## Homo sapiens RBM3 – RNA-binding protein 3 [P98179] (entries 1 to 264 of 1059)

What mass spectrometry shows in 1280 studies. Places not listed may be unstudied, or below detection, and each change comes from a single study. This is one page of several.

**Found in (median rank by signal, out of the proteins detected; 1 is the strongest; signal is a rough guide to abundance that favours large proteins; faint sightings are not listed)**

* blastocyst | rank 82 of 5800 (1 study)
* MDA-MB-415 cells | rank 80 of 4000 (1 study)
* bone marrow mesenchymal progenitor cells | rank 80 of 3500 (1 study)
* adipose-derived stem cells | rank 78 of 3100 (1 study)
* Merkel cell carcinoma xenograft tumor (Homo sapiens with Mus musculus) | rank 190 of 11000 (1 study)
* melanoma tumor | rank 98 of 2700 (1 study)
* HK-2 cells | rank 130 of 4600 (2 studies, 53 to 220)
* Flp-In 293 cells | rank 180 of 7700 (1 study)
* MFM223 and MDA-MB-231 cells | rank 170 of 6900 (1 study)
* skin tumor | rank 180 of 6500 (1 study)
* double-positive cells | rank 170 of 5800 (1 study)
* PEO1 cells | rank 180 of 6300 (1 study)
* H1975 cells | rank 140 of 3000 (1 study)
* HUVEC-CS cells | rank 200 of 5900 (1 study)
* neurons | rank 200 of 5800 (1 study)
* OV231 cells | rank 240 of 7200 (1 study)
* BT40 cells | rank 190 of 4600 (1 study)
* RCC4 cells | rank 240 of 6300 (1 study)
* B-ALL cells | rank 130 of 1800 (1 study)
* Huh7 xenograft tumor (Homo sapiens with Mus musculus) | rank 210 of 4400 (1 study)
* PANC-1 and stellate cell co-culture | rank 150 of 2200 (1 study)
* LX-2 cells | rank 280 of 7300 (2 studies, 160 to 390)
* IMR-32 cells | rank 180 of 3200 (1 study)
* NCI-H660 cells | rank 340 of 9500 (1 study)
* circulating osteoprogenitor cells | rank 190 of 2900 (1 study)
* epithelial cells | rank 190 of 2900 (1 study)
* Huh-7 Lunet cells | rank 190 of 2700 (1 study)
* SK-N-BE(2)-C cells | rank 260 of 4700 (1 study)
* A549-ACE2 cells (Homo sapiens with Severe acute respiratory syndrome-related coronavirus) | rank 290 of 5700 (1 study)
* Panc-1 cells | rank 280 of 5300 (9 studies, middle half 250 to 410)
* outer foreskin | rank 99 of 600 (1 study)
* SCC-25 cells | rank 230 of 3300 (1 study)
* SEM cells | rank 370 of 8100 (1 study)
* oral squamous cell carcinoma | rank 280 of 4600 (1 study)
* A549-ACE2 cells (Homo sapiens with Severe acute respiratory syndrome coronavirus 2) | rank 310 of 5700 (3 studies, 290 to 1600)
* OMM2.5 cells | rank 250 of 3400 (1 study)
* A549-ACE2 cells | rank 330 of 5700 (3 studies, 320 to 1500)
* chorionic villus | rank 120 of 680 (1 study)
* MDA-MB-435 cells | rank 200 of 2000 (1 study)
* Ewing sarcoma cells | rank 390 of 7300 (1 study)
* HEK293 Flp-In cells | rank 420 of 8400 (1 study)
* articular chondrocytes | rank 400 of 7200 (1 study)
* EBC-1 cells | rank 330 of 5000 (2 studies, 160 to 500)
* diffuse intrinsic pontine glioma cells | rank 240 of 2600 (1 study)
* SCaBER cells | rank 350 of 5400 (1 study)
* iPSC-derived endothelial cells | rank 400 of 6700 (1 study)
* inner foreskin | rank 120 of 580 (1 study)
* kidney endothelial cells | rank 480 of 8500 (1 study)
* teratoma | rank 300 of 3400 (1 study)
* prostate tumor xenograft | rank 200 of 1500 (1 study)
* stem cell-derived islets | rank 360 of 4700 (1 study)
* lung endothelial cells | rank 490 of 8500 (1 study)
* brain endothelial cells | rank 500 of 8500 (1 study)
* SK-MEL-239 cells | rank 370 of 4700 (1 study)
* pancreatic ductal adenocarcinoma xenograft (Homo sapiens with Mus musculus) | rank 290 of 2800 (1 study)
* BE(2)-C cells | rank 410 of 5400 (2 studies, 340 to 480)
* Caki-1 cells | rank 260 of 2200 (3 studies, 180 to 660)
* SK-BR-3 cells | rank 380 of 4500 (2 studies, 230 to 530)
* IMR-90 cells | rank 500 of 7500 (1 study)
* 786-O cells | rank 250 of 1900 (2 studies, 180 to 320)
* conventional CD4+ T cells | rank 320 of 3000 (1 study)
* OE33 cells | rank 430 of 5500 (1 study)
* H1299 cells | rank 510 of 7500 (2 studies, 410 to 610)
* rectal cancer | rank 380 of 4000 (1 study)
* PC-3 cells | rank 500 of 6600 (8 studies, middle half 380 to 870)
* H9 embryonic stem cells | rank 410 of 4600 (1 study)
* OVCAR-3 cells | rank 530 of 7300 (3 studies, 370 to 540)
* pheochromocytoma cells | rank 370 of 3600 (1 study)
* OPM-2 cells | rank 560 of 8100 (1 study)
* HMEC-1 cells | rank 360 of 3300 (1 study)
* dermal interstitial fluid | rank 220 of 1300 (1 study)
* gingiva | rank 240 of 1400 (1 study)
* spleen | rank 360 of 3200 (1 study)
* regulatory T cells | rank 350 of 3100 (1 study)
* NLF cells | rank 380 of 3600 (1 study)
* prostate tumor orthograft (Homo sapiens with Mus musculus) | rank 350 of 3000 (1 study)
* PNT1A cells | rank 460 of 5300 (1 study)
* menstrual blood-derived mesenchymal stem cells | rank 230 of 1300 (1 study)
* CuFi-5 cells | rank 390 of 3700 (1 study)
* BT-474 cells | rank 500 of 6100 (3 studies, 340 to 1100)
* RS4;11 cells | rank 490 of 5800 (1 study)
* telencephalic organoids | rank 510 of 5900 (1 study)
* tonsil | rank 470 of 5000 (1 study)
* mature monocyte-derived dendritic cells (Homo sapiens with human herpesvirus 2) | rank 410 of 3800 (1 study)
* SK-MEL-147 cells | rank 600 of 8000 (1 study)
* WaGa cells (Homo sapiens with Merkel cell polyomavirus) | rank 440 of 4200 (1 study)
* peripheral blood AML blasts | rank 510 of 5500 (1 study)
* lung airway cells | rank 270 of 1500 (1 study)
* liver endothelial cells | rank 640 of 8400 (1 study)
* prostate cancer cells | rank 590 of 7100 (3 studies, 580 to 1200)
* HSB-2 cells | rank 410 of 3300 (1 study)
* dermal lymphatic endothelial cells | rank 490 of 4600 (1 study)
* mature monocyte-derived dendritic cells (Homo sapiens with human herpesvirus 1) | rank 450 of 3800 (1 study)
* hematopoietic stem cells | rank 430 of 3500 (1 study)
* blood outgrowth endothelial cells | rank 670 of 8300 (1 study)
* esophagus | rank 500 of 4600 (4 studies, 440 to 1900)
* QBI-293 cells | rank 620 of 7000 (1 study)
* MOLM-13 cells | rank 520 of 4800 (4 studies, 210 to 840)
* endothelial colony forming cells | rank 680 of 8300 (1 study)
* Huh7 cells (Homo sapiens with Poliovirus) | rank 320 of 1800 (1 study)
* MD55A3 cells | rank 660 of 7700 (1 study)
* ECRF24 cells | rank 430 of 3300 (1 study)
* monocyte-derived mature dendritic cells (Homo sapiens with Human alphaherpesvirus 2) | rank 470 of 3900 (1 study)
* LM3 cells | rank 550 of 5300 (1 study)
* Jurkat cells | rank 610 of 6300 (16 studies, middle half 270 to 1100)
* THP-1 cells (Homo sapiens with Mycobacterium marinum) | rank 420 of 3100 (1 study)
* A549 cells (Homo sapiens with Influenza A virus) | rank 640 of 7100 (4 studies, 560 to 2000)
* A549 cells (Homo sapiens with Influenza B virus) | rank 560 of 5300 (1 study)
* thymus | rank 430 of 3100 (1 study)
* A1847 cells | rank 520 of 4400 (1 study)
* CD34+ hematopoietic stem/progenitor cells | rank 650 of 7000 (1 study)
* cardiac endothelial cells | rank 720 of 8400 (1 study)
* H441 cells | rank 680 of 7600 (3 studies, 650 to 740)
* H1688 cells | rank 370 of 2200 (1 study)
* BeWo b30 cells | rank 500 of 4000 (1 study)
* CD8+ T cell clones | rank 420 of 2800 (1 study)
* KARPAS-45 cells | rank 460 of 3400 (1 study)
* ACH-3P cells | rank 410 of 2600 (1 study)
* CD3+ T cells | rank 450 of 3100 (1 study)
* MelJuSo cells | rank 570 of 5000 (2 studies, 270 to 870)
* monocyte-derived mature dendritic cells | rank 500 of 3900 (1 study)
* neural retina | rank 230 of 810 (1 study)
* HEK293T cells | rank 580 of 5200 (47 studies, middle half 410 to 1300)
* monocyte-derived mature dendritic cells (Homo sapiens with Human alphaherpesvirus 1) | rank 510 of 3900 (1 study)
* HFF-1 cells (Homo sapiens with Monkeypox virus) | rank 450 of 3000 (1 study)
* HCC1937 cells | rank 520 of 4100 (1 study)
* bile duct | rank 430 of 2800 (2 studies, 270 to 600)
* epidermal keratinocytes | rank 450 of 2900 (3 studies, 440 to 1200)
* lymphoma cell lines | rank 790 of 9100 (1 study)
* colon cancer cells | rank 660 of 6100 (1 study)
* skin organoid epidermis | rank 700 of 7100 (1 study)
* VL-17A cells | rank 660 of 6100 (1 study)
* HEK293 cells | rank 650 of 5900 (49 studies, middle half 470 to 1000)
* MV4-11 cells | rank 680 of 6300 (6 studies, 260 to 970)
* T-REx-293 cells | rank 720 of 7100 (2 studies, 600 to 840)
* stratum corneum | rank 510 of 3500 (1 study)
* breast tumor | rank 560 of 4100 (7 studies, 380 to 2300)
* HSC-6 cells | rank 500 of 3200 (1 study)
* WPMY-1 cells | rank 490 of 3100 (1 study)
* mature monocyte-derived dendritic cells | rank 540 of 3800 (1 study)
* HT-29 cells | rank 750 of 7100 (6 studies, 320 to 1200)
* KM12C cells | rank 730 of 6800 (1 study)
* skin fibroblasts | rank 590 of 4400 (7 studies, 230 to 1600)
* lung adenocarcinoma cells | rank 760 of 7100 (2 studies, 450 to 1100)
* PL-21 cells | rank 690 of 5700 (1 study)
* SaOS-2 cells | rank 670 of 5400 (2 studies, 270 to 1100)
* SU-DIPGXIII cells | rank 460 of 2600 (1 study)
* EOL-1 cells | rank 700 of 5900 (1 study)
* MM6 cells | rank 700 of 5900 (1 study)
* HAP1 cells | rank 770 of 7000 (12 studies, middle half 280 to 1200)
* medulloblastoma | rank 810 of 7700 (2 studies, 800 to 820)
* SW620 cells | rank 660 of 5000 (6 studies, 180 to 880)
* 293T cells | rank 680 of 5400 (2 studies, 460 to 910)
* CD4+ T cells | rank 670 of 5200 (4 studies, 320 to 780)
* medulloblastoma tumor | rank 850 of 8300 (1 study)
* WM239A cells | rank 800 of 7200 (1 study)
* 1411H cells | rank 430 of 2100 (1 study)
* U251 cells | rank 640 of 4500 (2 studies, 630 to 640)
* iPSC-derived macrophages | rank 690 of 5300 (3 studies, 590 to 1600)
* memory T cells | rank 700 of 5500 (1 study)
* mobilized peripheral blood CD34+ cells | rank 860 of 8300 (1 study)
* SW48 cells | rank 550 of 3400 (1 study)
* neural progenitor cells | rank 720 of 5700 (5 studies, 240 to 1100)
* KG-1a cells | rank 740 of 6000 (1 study)
* OCI-AML3 cells | rank 630 of 4300 (3 studies, 240 to 880)
* NCI-H1975 cells | rank 710 of 5500 (2 studies, 390 to 1000)
* breast cell lines | rank 460 of 2300 (1 study)
* RD cells | rank 850 of 7700 (2 studies, 810 to 890)
* PLB-985 cells | rank 750 of 5900 (1 study)
* SNU-387 cells | rank 780 of 6300 (2 studies, 620 to 930)
* OMM2.3 cells | rank 560 of 3300 (1 study)
* THP-1 cells | rank 650 of 4400 (19 studies, middle half 430 to 930)
* OV81.2 cells | rank 840 of 7200 (1 study)
* Caki-2 cells | rank 560 of 3300 (1 study)
* BLM cells | rank 870 of 7700 (1 study)
* Hs 766T cells | rank 490 of 2400 (2 studies, 310 to 670)
* SUM159PT cells | rank 740 of 5500 (5 studies, 310 to 3100)
* P12-ICHIKAWA cells | rank 580 of 3300 (1 study)
* Mono-Mac-6 cells | rank 780 of 6000 (1 study)
* EGI-1 cells | rank 770 of 5800 (1 study)
* iPSC-derived cardiomyocytes | rank 780 of 6000 (7 studies, 380 to 2200)
* H4 cells | rank 730 of 5100 (1 study)
* HEK293A cells | rank 670 of 4400 (1 study)
* PeTa cells | rank 620 of 3700 (1 study)
* NBL-S cells | rank 640 of 3900 (1 study)
* pluripotent stem cell-derived neurons | rank 650 of 4100 (1 study)
* RPE1 cells | rank 570 of 3000 (5 studies, 390 to 1400)
* tumor-associated macrophages | rank 700 of 4700 (2 studies, 310 to 1100)
* UT-7 cells | rank 790 of 5900 (1 study)
* 293T cells (Homo sapiens with Severe acute respiratory syndrome coronavirus 2) | rank 910 of 7600 (1 study)
* LUHMES cells | rank 720 of 4700 (2 studies, 690 to 750)
* CCRF-CEM cells | rank 630 of 3600 (1 study)
* epidermis of skin equivalent | rank 640 of 3700 (1 study)
* NCI-H1650 cells | rank 610 of 3300 (1 study)
* AC16 cells | rank 860 of 6500 (2 studies, 780 to 930)
* Huh7 cells | rank 880 of 6900 (13 studies, middle half 550 to 1000)
* lung microvascular endothelial cells | rank 730 of 4600 (1 study)
* monocytes | rank 580 of 2900 (4 studies, 390 to 1300)
* NCI-H2030 cells | rank 810 of 5600 (2 studies, 670 to 940)
* SD-1 cells | rank 810 of 5700 (1 study)
* HT-1080 cells | rank 760 of 5000 (5 studies, 650 to 2500)
* ALL-SIL cells | rank 620 of 3300 (1 study)
* SK-MEL-2 cells | rank 880 of 6600 (1 study)
* A2780 cells | rank 850 of 6100 (4 studies, 580 to 1400)
* iPSC-derived podocytes | rank 640 of 3400 (1 study)
* RPTEC/TERT1 cells | rank 630 of 3300 (2 studies, 480 to 780)
* CD8+ T cells | rank 530 of 2400 (4 studies, 410 to 640)
* 22Rv1 cells | rank 780 of 5100 (9 studies, middle half 500 to 1100)
* thyroid gland | rank 710 of 4100 (2 studies, 510 to 920)
* trophectoderm-like cells | rank 1000 of 8600 (1 study)
* A375 cells | rank 840 of 5700 (14 studies, middle half 550 to 1300)
* HUVEC | rank 880 of 6300 (6 studies, 350 to 2800)
* naive B cells | rank 640 of 3300 (2 studies, 480 to 800)
* JeKo-1 cells | rank 830 of 5500 (1 study)
* MCF7 cells | rank 730 of 4200 (28 studies, middle half 510 to 1200)
* DU145 cells | rank 880 of 6200 (2 studies, 800 to 960)
* SKOV3-IP1 cells | rank 900 of 6300 (1 study)
* SK-N-SH cells | rank 650 of 3300 (1 study)
* glioblastoma cells | rank 810 of 5000 (6 studies, 480 to 2300)
* KM12SM cells | rank 940 of 6700 (1 study)
* T24 cells | rank 760 of 4400 (4 studies, 550 to 2000)
* A549 cells | rank 910 of 6300 (28 studies, middle half 590 to 1500)
* NCH82 cells | rank 590 of 2600 (1 study)
* head and neck squamous cell carcinoma tumor | rank 1100 of 9200 (1 study)
* MM.1S cells | rank 870 of 5600 (8 studies, middle half 630 to 1100)
* BEAS-2B cells | rank 840 of 5100 (2 studies, 830 to 840)
* MDA-MB-231 cells | rank 770 of 4300 (36 studies, middle half 450 to 1200)
* amniotic fluid cells | rank 610 of 2700 (1 study)
* NCI-H23 cells | rank 910 of 6100 (2 studies, 680 to 1100)
* fibroblastic foci | rank 420 of 1300 (1 study)
* KG-1 cells | rank 910 of 6000 (1 study)
* OCI-AML2 cells | rank 850 of 5200 (2 studies, 820 to 890)
* activated CD4+ T cells | rank 690 of 3400 (1 study)
* HFF-1 cells | rank 810 of 4700 (4 studies, 520 to 1200)
* aortic smooth muscle cells | rank 860 of 5300 (1 study)
* JHOC-5 cells | rank 980 of 6900 (2 studies, 350 to 1600)
* CD34+ bone marrow cells | rank 760 of 4100 (1 study)
* BJ-5ta cells | rank 950 of 6400 (1 study)
* transplanted colon organoids | rank 820 of 4700 (1 study)
* brain microvascular endothelial cells | rank 840 of 4900 (5 studies, 780 to 1700)
* AsPC-1 cells | rank 760 of 4000 (3 studies, 520 to 4300)
* DKFZ-BT66 cells | rank 910 of 5700 (1 study)
* naive T cells | rank 890 of 5400 (1 study)
* U-87 MG cells | rank 1000 of 7400 (3 studies, 380 to 1300)
* Huh7 cells (Homo sapiens with Zika virus) | rank 520 of 1800 (1 study)
* left ventricle myocardium | rank 650 of 2800 (1 study)
* H460 cells | rank 840 of 4800 (2 studies, 340 to 1300)
* bone marrow | rank 760 of 3800 (2 studies, 450 to 1100)
* iPSC-derived myoblasts | rank 930 of 5700 (1 study)
* lung alveoli | rank 510 of 1700 (1 study)
* umbilical vein endothelial cells | rank 920 of 5600 (4 studies, 470 to 1500)
* SH-SY5Y cells | rank 1000 of 7100 (15 studies, middle half 560 to 1600)
* cortical plate | rank 630 of 2600 (1 study)
* HBEC3-KT cells | rank 850 of 4600 (1 study)
* THP-1 cells (Homo sapiens with Semliki Forest virus) | rank 880 of 4900 (1 study)
* H226 cells | rank 710 of 3100 (1 study)
* ACHN cells | rank 740 of 3400 (1 study)
* synovial fibroblasts | rank 810 of 4100 (2 studies, 410 to 1200)
* aortic valve | rank 780 of 3800 (1 study)
* Calu-3 cells | rank 1100 of 7400 (2 studies, 610 to 1600)
* esophageal epithelium | rank 630 of 2500 (1 study)
* skin | rank 630 of 2400 (12 studies, middle half 470 to 830)
* MOLT-16 cells | rank 740 of 3400 (1 study)
* cytotrophoblast progenitor cells | rank 690 of 2900 (1 study)